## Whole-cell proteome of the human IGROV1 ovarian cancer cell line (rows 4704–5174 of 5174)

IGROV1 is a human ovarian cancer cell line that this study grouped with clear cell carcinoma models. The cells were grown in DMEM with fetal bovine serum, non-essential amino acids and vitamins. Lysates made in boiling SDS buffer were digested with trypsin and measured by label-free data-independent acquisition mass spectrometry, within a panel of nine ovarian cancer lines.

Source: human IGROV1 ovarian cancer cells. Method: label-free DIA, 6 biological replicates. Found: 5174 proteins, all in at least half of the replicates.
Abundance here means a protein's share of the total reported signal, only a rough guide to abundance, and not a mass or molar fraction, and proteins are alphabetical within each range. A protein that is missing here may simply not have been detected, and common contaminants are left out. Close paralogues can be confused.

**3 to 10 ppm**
symbol,protein_name
AAMDC,Mth938 domain-containing protein
AAR2,Protein AAR2 homolog
ABL2,Tyrosine-protein kinase ABL2
ACBD7,Acyl-CoA-binding domain-containing protein 7
ACSF3,"Malonate--CoA ligase ACSF3, mitochondrial"
ACSL5,Long-chain-fatty-acid--CoA ligase 5
AEBP2,Zinc finger protein AEBP2
AGTPBP1,Cytosolic carboxypeptidase 1
AHCYL2,Adenosylhomocysteinase 3
AKR1C3,Aldo-keto reductase family 1 member C3
ALG3,"Dol-P-Man:Man(5)GlcNAc(2)-PP-Dol alpha-1,3-mannosyltransferase"
ANAPC5,Anaphase-promoting complex subunit 5
ANO10,Anoctamin-10
APOL2,Apolipoprotein L2
APOOL,MICOS complex subunit MIC27
APPL2,DCC-interacting protein 13-beta
ARFGEF3,Brefeldin A-inhibited guanine nucleotide-exchange protein 3
ARHGEF28,Rho guanine nucleotide exchange factor 28
ARHGEF40,Rho guanine nucleotide exchange factor 40
ARID1B,AT-rich interactive domain-containing protein 1B
ARMC9,LisH domain-containing protein ARMC9
ARNT,Aryl hydrocarbon receptor nuclear translocator
ARSB,Arylsulfatase B
ATG13,Autophagy-related protein 13
ATG2A,Autophagy-related protein 2 homolog A
ATRN,Attractin
BAD,Bcl2-associated agonist of cell death
BCL10,B-cell lymphoma/leukemia 10
BDH1,"D-beta-hydroxybutyrate dehydrogenase, mitochondrial"
BLOC1S3,Biogenesis of lysosome-related organelles complex 1 subunit 3
BORCS7,BLOC-1-related complex subunit 7
BRAP,BRCA1-associated protein
BRD7,Bromodomain-containing protein 7
BSCL2,Seipin
BUD13,BUD13 homolog
C17orf75,Protein Njmu-R1
C19orf12,Protein C19orf12
C2orf49,Ashwin
CADM4,Cell adhesion molecule 4
CALCOCO1,Calcium-binding and coiled-coil domain-containing protein 1
CAMSAP2,Calmodulin-regulated spectrin-associated protein 2
CAPG,Macrophage-capping protein
CASKIN2,Caskin-2
CBX2,Chromobox protein homolog 2
CCDC50,Coiled-coil domain-containing protein 50
CCNB1,G2/mitotic-specific cyclin-B1
CCNL1,Cyclin-L1
CD99L2,CD99 antigen-like protein 2
CDC20,Cell division cycle protein 20 homolog
CDH2,Cadherin-2
CDK12,Cyclin-dependent kinase 12
CDKN2A,Cyclin-dependent kinase inhibitor 2A
CDR2L,Cerebellar degeneration-related protein 2-like
CEBPB,CCAAT/enhancer-binding protein beta
CEND1,Cell cycle exit and neuronal differentiation protein 1
CENPV,Centromere protein V
CEP44,Centrosomal protein of 44 kDa
CGREF1,Cell growth regulator with EF hand domain protein 1
CHEK1,Serine/threonine-protein kinase Chk1
CHPF2,Chondroitin sulfate glucuronyltransferase
CHTF18,Chromosome transmission fidelity protein 18 homolog
CHUK,Inhibitor of nuclear factor kappa-B kinase subunit alpha
CKAP2L,Cytoskeleton-associated protein 2-like
CLASRP,CLK4-associating serine/arginine rich protein
CNNM3,Metal transporter CNNM3
CNOT11,CCR4-NOT transcription complex subunit 11
CNOT4,CCR4-NOT transcription complex subunit 4
COG1,Conserved oligomeric Golgi complex subunit 1
COL6A1,Collagen alpha-1(VI) chain
COMMD1,COMM domain-containing protein 1
COMTD1,Catechol O-methyltransferase domain-containing protein 1
COQ5,"2-methoxy-6-polyprenyl-1,4-benzoquinol methylase, mitochondrial"
COX11,"Cytochrome c oxidase assembly protein COX11, mitochondrial"
CRAT,Carnitine O-acetyltransferase
CRBN,Protein cereblon
CTU1,Cytoplasmic tRNA 2-thiolation protein 1
DACH1,Dachshund homolog 1
DAXX,Death domain-associated protein 6
DGKA,Diacylglycerol kinase alpha
DHRS11,Dehydrogenase/reductase SDR family member 11
DHX40,Probable ATP-dependent RNA helicase DHX40
DNAJB14,DnaJ homolog subfamily B member 14
DNAJC5,DnaJ homolog subfamily C member 5
EHD3,EH domain-containing protein 3
ELMO2,Engulfment and cell motility protein 2
ENDOD1,Endonuclease domain-containing 1 protein
EPHA3,Ephrin type-A receptor 3
EPHA4,Ephrin type-A receptor 4
ERCC2,General transcription and DNA repair factor IIH helicase subunit XPD
ERCC5,DNA excision repair protein ERCC-5
ESS2,Splicing factor ESS-2 homolog
EXTL2,Exostosin-like 2
EZH2,Histone-lysine N-methyltransferase EZH2
FAM83D,Protein FAM83D
FARS2,"Phenylalanine--tRNA ligase, mitochondrial"
FBXO30,F-box only protein 30
FBXO4,F-box only protein 4
FOSL2,Fos-related antigen 2
FOXO1,Forkhead box protein O1
FZD2,Frizzled-2
GCC2,GRIP and coiled-coil domain-containing protein 2
GCFC2,Intron Large complex component GCFC2
GID8,Glucose-induced degradation protein 8 homolog
GIT2,ARF GTPase-activating protein GIT2
GOLPH3L,Golgi phosphoprotein 3-like
GPR39,G-protein coupled receptor 39
GPSM1,G-protein-signaling modulator 1
GSTM1/GSTM2/GSTM4,Glutathione S-transferase Mu 1
GTF2E2,Transcription initiation factor IIE subunit beta
GTPBP3,"5-taurinomethyluridine-[tRNA] synthase subunit GTPB3, mitochondrial"
HABP4,Intracellular hyaluronan-binding protein 4
HDAC3,Histone deacetylase 3
HDAC6,Protein deacetylase HDAC6
HDAC8,Histone deacetylase 8
HEATR6,HEAT repeat-containing protein 6
HPS6,BLOC-2 complex member HPS6
HTRA1,Serine protease HTRA1
IFI16,Gamma-interferon-inducible protein 16
IFT74,Intraflagellar transport protein 74 homolog
INPP5F,Phosphatidylinositide phosphatase SAC2
IQGAP3,Ras GTPase-activating-like protein IQGAP3
IREB2,Iron-responsive element-binding protein 2
ITGB3,Integrin beta-3
KAT8,Histone acetyltransferase KAT8
KIAA1671,Uncharacterized protein KIAA1671
KIF15,Kinesin-like protein KIF15
LBH,Protein LBH
LDAH,Lipid droplet-associated hydrolase
LENG1,Leukocyte receptor cluster member 1
LPCAT4,Lysophospholipid acyltransferase LPCAT4
LRP10,Low-density lipoprotein receptor-related protein 10
LRRC4B,Leucine-rich repeat-containing protein 4B
MANBA,Beta-mannosidase
MAPK8,Mitogen-activated protein kinase 8
MARK3,MAP/microtubule affinity-regulating kinase 3
MAU2,MAU2 chromatid cohesion factor homolog
MBD1,Methyl-CpG-binding domain protein 1
MCRIP2,MAPK regulated corepressor interacting protein 2
MED21,Mediator of RNA polymerase II transcription subunit 21
MED27,Mediator of RNA polymerase II transcription subunit 27
MEX3A,RNA-binding protein MEX3A
MFF,Mitochondrial fission factor
MGMT,Methylated-DNA--protein-cysteine methyltransferase
MINDY3,Ubiquitin carboxyl-terminal hydrolase MINDY-3
MLST8,Target of rapamycin complex subunit LST8
MMADHC,Cobalamin trafficking protein CblD
MPHOSPH8,M-phase phosphoprotein 8
MPLKIP,M-phase-specific PLK1-interacting protein
MROH1,Maestro heat-like repeat-containing protein family member 1
MTCL1,Microtubule cross-linking factor 1
MTG2,Mitochondrial ribosome-associated GTPase 2
MTRR,Methionine synthase reductase
MYH11,Myosin-11
NABP2,SOSS complex subunit B1
NCOR1,Nuclear receptor corepressor 1
NLRX1,NLR family member X1
NME6,Nucleoside diphosphate kinase 6
NRDE2,Nuclear exosome regulator NRDE2
NUP42,Nucleoporin NUP42
NXT2,NTF2-related export protein 2
OARD1,ADP-ribose glycohydrolase OARD1
OGDHL,"2-oxoglutarate dehydrogenase-like, mitochondrial"
OGFOD3,2-oxoglutarate and iron-dependent oxygenase domain-containing protein 3
OPTN,Optineurin
OXR1,Oxidation resistance protein 1
PACSIN1,Protein kinase C and casein kinase substrate in neurons protein 1
PANK2,"Pantothenate kinase 2, mitochondrial"
PARP10,Protein mono-ADP-ribosyltransferase PARP10
PARS2,"Probable proline--tRNA ligase, mitochondrial"
PBX1,Pre-B-cell leukemia transcription factor 1
PEAK1,Inactive tyrosine-protein kinase PEAK1
PHF3,PHD finger protein 3
PI4K2B,Phosphatidylinositol 4-kinase type 2-beta
PIAS1,E3 SUMO-protein ligase PIAS1
PIK3R1,Phosphatidylinositol 3-kinase regulatory subunit alpha
PINX1,PIN2/TERF1-interacting telomerase inhibitor 1
PIP4K2A,Phosphatidylinositol 5-phosphate 4-kinase type-2 alpha
PKP2,Plakophilin-2
PKP4,Plakophilin-4
PLCD3,"1-phosphatidylinositol 4,5-bisphosphate phosphodiesterase delta-3"
PLEKHA7,Pleckstrin homology domain-containing family A member 7
PNISR,Arginine/serine-rich protein PNISR
POLE2,DNA polymerase epsilon subunit 2
PPCDC,Phosphopantothenoylcysteine decarboxylase
PPP1R13L,RelA-associated inhibitor
PPP1R9A,Neurabin-1
PRKACB,cAMP-dependent protein kinase catalytic subunit beta
PRKD3,Serine/threonine-protein kinase D3
PRRC2B,Protein PRRC2B
PSEN1,Presenilin-1
PSRC1,Proline/serine-rich coiled-coil protein 1
PTCD1,"Pentatricopeptide repeat-containing protein 1, mitochondrial"
PTP4A2/PTP4A1,Protein tyrosine phosphatase type IVA 2
PTPN13,Tyrosine-protein phosphatase non-receptor type 13
PTPN14,Tyrosine-protein phosphatase non-receptor type 14
PTPN3,Tyrosine-protein phosphatase non-receptor type 3
PTS,6-pyruvoyl tetrahydrobiopterin synthase
PUS7L,Pseudouridylate synthase PUS7L
QPRT,Nicotinate-nucleotide pyrophosphorylase [carboxylating]
RAB11FIP5,Rab11 family-interacting protein 5
RAB2B,Ras-related protein Rab-2B
RABL2A/RABL2B,Rab-like protein 2A
RALBP1,RalA-binding protein 1
RAP2B,Ras-related protein Rap-2b
RASA2,Ras GTPase-activating protein 2
RASAL2,Ras GTPase-activating protein nGAP
RBMXL1,"RNA binding motif protein, X-linked-like-1"
RBSN,Rabenosyn-5
RELCH,RAB11-binding protein RELCH
REPIN1,DNA-binding protein REPIN1
RFX1,MHC class II regulatory factor RFX1
RIOK2,Serine/threonine-protein kinase RIO2
RNF7,RING-box protein 2
ROCK1,Rho-associated protein kinase 1
RRN3,RNA polymerase I-specific transcription initiation factor RRN3
RRP36,Ribosomal RNA processing protein 36 homolog
RSBN1,Lysine-specific demethylase 9
RSPRY1,RING finger and SPRY domain-containing protein 1
S100A16,Protein S100-A16
SAMD1,Sterile alpha motif domain-containing protein 1
SAMD4B,Protein Smaug homolog 2
SAP18,Histone deacetylase complex subunit SAP18
SARG,Specifically androgen-regulated gene protein
SCAF1,"Splicing factor, arginine/serine-rich 19"
SCD5,Stearoyl-CoA desaturase 5
SCLY,Selenocysteine lyase
SCO2,"Protein SCO2 homolog, mitochondrial"
SDC4,Syndecan-4
SEC14L1,SEC14-like protein 1
SEC14L2,SEC14-like protein 2
SERF2,Small EDRK-rich factor 2
SERPINF1,Pigment epithelium-derived factor
SESN2,Sestrin-2
SESN3,Sestrin-3
SIN3B,Paired amphipathic helix protein Sin3b
SKIC2,Superkiller complex protein 2
SLC15A4,Solute carrier family 15 member 4
SLC16A3,Monocarboxylate transporter 4
SLC25A19,Mitochondrial thiamine pyrophosphate carrier
SLC30A9,"Proton-coupled zinc antiporter SLC30A9, mitochondrial"
SLC44A2,Choline transporter-like protein 2
SLC8A1,Sodium/calcium exchanger 1
SMG7,Nonsense-mediated mRNA decay factor SMG7
SOWAHC,Ankyrin repeat domain-containing protein SOWAHC
SOX17,Transcription factor SOX-17
SPAG1,Sperm-associated antigen 1
SPAG5,Sperm-associated antigen 5
SPATS2,Spermatogenesis-associated serine-rich protein 2
SPRY2,Protein sprouty homolog 2
SPTY2D1,Protein SPT2 homolog
SSBP3,Single-stranded DNA-binding protein 3
STAT2,Signal transducer and activator of transcription 2
STEEP1,STING ER exit protein
SYNM,Synemin
SYTL1,Synaptotagmin-like protein 1
TAB2,TGF-beta-activated kinase 1 and MAP3K7-binding protein 2
TACC1,Transforming acidic coiled-coil-containing protein 1
TAF8,Transcription initiation factor TFIID subunit 8
TAOK1,Serine/threonine-protein kinase TAO1
TBC1D10A,TBC1 domain family member 10A
TBCEL,Tubulin-specific chaperone cofactor E-like protein
TCF20,Transcription factor 20
TEX2,Testis-expressed protein 2
TGFBI,Transforming growth factor-beta-induced protein ig-h3
THOC7,THO complex subunit 7
TMEM132A,Transmembrane protein 132A
TMEM161A,Transmembrane protein 161A
TMEM201,Transmembrane protein 201
TMLHE,"Trimethyllysine dioxygenase, mitochondrial"
TNRC6B,Trinucleotide repeat-containing gene 6B protein
TPBG,Trophoblast glycoprotein
TPPP3,Tubulin polymerization-promoting protein family member 3
TPRN,Taperin
TRAPPC11,Trafficking protein particle complex subunit 11
TRAPPC2L,Trafficking protein particle complex subunit 2-like protein
TRIM3,Tripartite motif-containing protein 3
TRMT61B,"tRNA (adenine(58)-N(1))-methyltransferase, mitochondrial"
TSC2,Tuberin
TSC22D2,TSC22 domain family protein 2
TSEN15,tRNA-splicing endonuclease subunit Sen15
TSPAN14,Tetraspanin-14
TTC27,Tetratricopeptide repeat protein 27
TTC28,Tetratricopeptide repeat protein 28
TXN2,"Thioredoxin, mitochondrial"
UBE2J1,Ubiquitin-conjugating enzyme E2 J1
UBIAD1,UbiA prenyltransferase domain-containing protein 1
UBR2,E3 ubiquitin-protein ligase UBR2
UHRF2,E3 ubiquitin-protein ligase UHRF2
USP34,Ubiquitin carboxyl-terminal hydrolase 34
UXT,Protein UXT
VAMP2,Vesicle-associated membrane protein 2
VPS26C,Vacuolar protein sorting-associated protein 26C
VPS37B,Vacuolar protein sorting-associated protein 37B
VPS8,Vacuolar protein sorting-associated protein 8 homolog
WARS2,"Tryptophan--tRNA ligase, mitochondrial"
WDR89,WD repeat-containing protein 89
XPO6,Exportin-6
XRCC4,DNA repair protein XRCC4
XXYLT1,Xyloside xylosyltransferase 1
ZBTB21,Zinc finger and BTB domain-containing protein 21
ZC3H13,Zinc finger CCCH domain-containing protein 13
ZFAND1,AN1-type zinc finger protein 1
ZHX1,Zinc fingers and homeoboxes protein 1
ZHX3,Zinc fingers and homeoboxes protein 3
ZNF281,Zinc finger protein 281
ZNF318,Zinc finger protein 318
ZNF346,Zinc finger protein 346
ZNF687,Zinc finger protein 687
ZNF787,Zinc finger protein 787
ZNF830,Zinc finger protein 830
ZNHIT6,Box C/D snoRNA protein 1
ZZEF1,Zinc finger ZZ-type and EF-hand domain-containing protein 1

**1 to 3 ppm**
gene,protein_name
ADGRE5,Adhesion G protein-coupled receptor E5
AKAP17A,A-kinase anchor protein 17A
ARHGEF11,Rho guanine nucleotide exchange factor 11
ASAP1,"Arf-GAP with SH3 domain, ANK repeat and PH domain-containing protein 1"
ATAT1,Alpha-tubulin N-acetyltransferase 1
BCAP29,B-cell receptor-associated protein 29
BLTP3A,Bridge-like lipid transfer protein family member 3A
BUB1B,Mitotic checkpoint serine/threonine-protein kinase BUB1 beta
C19orf47,Uncharacterized protein C19orf47
C2orf69,Mitochondrial protein C2orf69
CAPS,Calcyphosin
CASTOR2,Cytosolic arginine sensor for mTORC1 subunit 2
CCDC88A,Girdin
CCNT2,Cyclin-T2
CEBPD,CCAAT/enhancer-binding protein delta
CEP41,Centrosomal protein of 41 kDa
CGNL1,Cingulin-like protein 1
COMMD2,COMM domain-containing protein 2
COMMD8,COMM domain-containing protein 8
CPNE4,Copine-4
CYHR1,Cysteine and histidine-rich protein 1
DAB2IP,Disabled homolog 2-interacting protein
DCAF5,DDB1- and CUL4-associated factor 5
DDR1,Epithelial discoidin domain-containing receptor 1
DDX19B,ATP-dependent RNA helicase DDX19B
DFFB,DNA fragmentation factor subunit beta
DHRS1,Dehydrogenase/reductase SDR family member 1
DTWD2,tRNA-uridine aminocarboxypropyltransferase 2
DYNC2LI1,Cytoplasmic dynein 2 light intermediate chain 1
EDRF1,Erythroid differentiation-related factor 1
EPB41,Protein 4.1
ERLEC1,Endoplasmic reticulum lectin 1
ESPL1,Separin
ETV3,ETS translocation variant 3
EXOC6B,Exocyst complex component 6B
FAM120B,Constitutive coactivator of peroxisome proliferator-activated receptor gamma
FAM169A,Soluble lamin-associated protein of 75 kDa
FAT1,Protocadherin Fat 1
FBXW9,F-box/WD repeat-containing protein 9
GMIP,GEM-interacting protein
GPATCH8,G patch domain-containing protein 8
GRAMD1A,Protein Aster-A
GRPEL2,"GrpE protein homolog 2, mitochondrial"
GTF2H3,General transcription factor IIH subunit 3
HACE1,E3 ubiquitin-protein ligase HACE1
HAUS6,HAUS augmin-like complex subunit 6
HEATR5A,HEAT repeat-containing protein 5A
HELZ,Probable helicase with zinc finger domain
IMUP,Immortalization up-regulated protein
INA,Alpha-internexin
IRS2,Insulin receptor substrate 2
JUN,Transcription factor Jun
KCTD1,BTB/POZ domain-containing protein KCTD1
KIF13A,Kinesin-like protein KIF13A
KIF3A,Kinesin-like protein KIF3A
KLF16,Krueppel-like factor 16
KLHL11,Kelch-like protein 11
LMBR1,Limb region 1 protein homolog
LTBP1,Latent-transforming growth factor beta-binding protein 1
LYSMD1,LysM and putative peptidoglycan-binding domain-containing protein 1
MASTL,Serine/threonine-protein kinase greatwall
MB21D2,Nucleotidyltransferase MB21D2
MED12,Mediator of RNA polymerase II transcription subunit 12
MELK,Maternal embryonic leucine zipper kinase
MICOS13,MICOS complex subunit MIC13
MIDEAS,Mitotic deacetylase-associated SANT domain protein
MLLT10,Protein AF-10
MRGBP,MRG/MORF4L-binding protein
MRPL30,Large ribosomal subunit protein uL30m
MSL1,Male-specific lethal 1 homolog
MZT1,Mitotic-spindle organizing protein 1
NAV1,Neuron navigator 1
NDE1,Nuclear distribution protein nudE homolog 1
NDUFB6,NADH dehydrogenase [ubiquinone] 1 beta subcomplex subunit 6
NDUFB7,NADH dehydrogenase [ubiquinone] 1 beta subcomplex subunit 7
NFX1,Transcriptional repressor NF-X1
NSD3,Histone-lysine N-methyltransferase NSD3
NUBPL,Iron-sulfur cluster transfer protein NUBPL
OBSL1,Obscurin-like protein 1
P3H3,Prolyl 3-hydroxylase 3
PARP12,Protein mono-ADP-ribosyltransferase PARP12
PDK1,"[Pyruvate dehydrogenase (acetyl-transferring)] kinase isozyme 1, mitochondrial"
PIGG,"GPI ethanolamine phosphate transferase 2, catalytic subunit"
PIK3CB,"Phosphatidylinositol 4,5-bisphosphate 3-kinase catalytic subunit beta isoform"
PIP4P1,"Type 1 phosphatidylinositol 4,5-bisphosphate 4-phosphatase"
PLCB4,"1-phosphatidylinositol 4,5-bisphosphate phosphodiesterase beta-4"
PLEKHA2,Pleckstrin homology domain-containing family A member 2
PNMA2,Paraneoplastic antigen Ma2
POLR3E,DNA-directed RNA polymerase III subunit RPC5
PPIC,Peptidyl-prolyl cis-trans isomerase C
PPP1R11,E3 ubiquitin-protein ligase PPP1R11
PPP1R12C,Protein phosphatase 1 regulatory subunit 12C
PPTC7,Protein phosphatase PTC7 homolog
PRKAB2,5'-AMP-activated protein kinase subunit beta-2
PRPF39,Pre-mRNA-processing factor 39
RAB24,Ras-related protein Rab-24
RANGRF,Ran guanine nucleotide release factor
RASSF7,Ras association domain-containing protein 7
RETREG2,Reticulophagy regulator 2
RIMOC1,RAB7A-interacting MON1-CCZ1 complex subunit 1
RIOK3,Serine/threonine-protein kinase RIO3
SDHAF2,"Succinate dehydrogenase assembly factor 2, mitochondrial"
SDK2,Protein sidekick-2
SFT2D2,Vesicle transport protein SFT2B
SLC1A3,Excitatory amino acid transporter 1
SLC27A3,Long-chain fatty acid transport protein 3
SLC5A6,Sodium-dependent multivitamin transporter
SMARCAL1,SWI/SNF-related matrix-associated actin-dependent regulator of chromatin subfamily A-like protein 1
SMPDL3B,Acid sphingomyelinase-like phosphodiesterase 3b
SPAST,Spastin
SPIRE1,Protein spire homolog 1
STK38L,Serine/threonine-protein kinase 38-like
STX18,Syntaxin-18
SUFU,Suppressor of fused homolog
SURF1,Surfeit locus protein 1
TAMM41,"Phosphatidate cytidylyltransferase, mitochondrial"
TANGO6,Transport and Golgi organization protein 6 homolog
TAP2,Antigen peptide transporter 2
TERF2,Telomeric repeat-binding factor 2
TFAP4,Transcription factor AP-4
TMEM120A,Transmembrane protein 120A
TMEM237,Transmembrane protein 237
TOR1B,Torsin-1B
TP53I11,Tumor protein p53-inducible protein 11
TRAPPC9,Trafficking protein particle complex subunit 9
TRMT11,tRNA (guanine(10)-N(2))-methyltransferase TRMT11
TRPC4AP,Short transient receptor potential channel 4-associated protein
TSPAN6,Tetraspanin-6
TSPO,Translocator protein
TTF2,Transcription termination factor 2
TWNK,Twinkle mtDNA helicase
UBAP1,Ubiquitin-associated protein 1
UBL7,Ubiquitin-like protein 7
UBXN8,UBX domain-containing protein 8
UCKL1,Uridine-cytidine kinase-like 1
WDR47,WD repeat-containing protein 47
WDR62,WD repeat-containing protein 62
ZNFX1,NFX1-type zinc finger-containing protein 1

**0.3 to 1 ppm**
symbol,protein
AJUBA,LIM domain-containing protein ajuba
ELF1,ETS-related transcription factor Elf-1
EPN3,Epsin-3
INCENP,Inner centromere protein
KCMF1,E3 ubiquitin-protein ligase KCMF1
MRFAP1,MORF4 family-associated protein 1
MT-ND1,NADH-ubiquinone oxidoreductase chain 1
NDFIP1,NEDD4 family-interacting protein 1
NFAT5,Nuclear factor of activated T-cells 5
NFKBIE,NF-kappa-B inhibitor epsilon
PGBD5,PiggyBac transposable element-derived protein 5
PPP1R21,Protein phosphatase 1 regulatory subunit 21
PTPMT1,Phosphatidylglycerophosphatase and protein-tyrosine phosphatase 1
RNF170,E3 ubiquitin-protein ligase RNF170
SH2D5,SH2 domain-containing protein 5
SIX4,Homeobox protein SIX4
SLC38A10,Solute carrier family 38 member 10
SLC4A7,Sodium bicarbonate cotransporter 3
SYNJ2,Synaptojanin-2
TPCN1,Two pore channel protein 1
ZBTB8OS,Protein archease